## Val-Asp

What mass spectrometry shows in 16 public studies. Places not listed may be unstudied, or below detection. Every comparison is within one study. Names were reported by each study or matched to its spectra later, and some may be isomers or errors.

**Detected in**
infected red blood cells (Plasmodium falciparum with Homo sapiens): 4 studies
cultured cells (Eggerthella lenta): 1 study
cultured cells (Fusobacterium nucleatum): 1 study
liver (Homo sapiens): 1 study
jejunum lumen (Homo sapiens): 1 study
feces (Homo sapiens): 1 study
intestinal lumen (Homo sapiens): 1 study
stool (Homo sapiens): 1 study
A549 cells (Homo sapiens): 1 study
A549 cells (Homo sapiens with Rickettsia parkeri): 1 study
stress erythroid progenitors (Mus musculus): 1 study
cecal contents (Mus musculus): 1 study
cecal contents (Mus musculus with Eggerthella lenta): 1 study
large intestine contents (Mus musculus): 1 study
large intestine contents (Mus musculus with Eggerthella lenta): 1 study
small intestine contents (Mus musculus): 1 study
small intestine contents (Mus musculus with Eggerthella lenta): 1 study
cerebral cortex (Mus musculus): 1 study
infected red blood cells (Plasmodium falciparum): 1 study
cultured cells (Veillonella parvula): 1 study
feces (microbial community with Homo sapiens): 1 study

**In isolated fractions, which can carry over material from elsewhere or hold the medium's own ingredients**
cultured cells, culture medium (Veillonella parvula): 1 study

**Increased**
age 6 months vs birth — feces of infants and young children — 2x (n=40)
age 24 months vs birth — feces of infants and young children — 2.6x (n=40)

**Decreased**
MLN0128 (10x IC50, 2.5 h) vs untreated — MACS-purified trophozoite-stage Plasmodium falciparum 3D7-infected human red blood cells — 2.7x (n=3)
halofuginone (10x IC50, 2.5 h) vs no drug — purified 3D7 Plasmodium falciparum-infected human red blood cells — 2x (n=3)
MMV1081413 (10x IC50, 2.5 h) vs no drug — purified 3D7 Plasmodium falciparum-infected human red blood cells — 1.8x (n=3)
MMV1578884 (10x IC50, 2.5 h) vs no drug — purified 3D7 Plasmodium falciparum-infected human red blood cells — 1.6x (n=3)
compound 25 vs DMSO — magnet-purified trophozoite-stage Plasmodium falciparum 3D7-infected human red blood cells — 1.8x (n=4)
AZD0156 (10x IC50, 2.5 h) vs no drug — magnetically purified Plasmodium falciparum 3D7-infected red blood cells — 3x (n=3)
ZY19489 (10x IC50, 2.5 h) vs no drug — MACS-purified trophozoite-stage Plasmodium falciparum Dd2 infected red blood cells — 3.2x (n=3)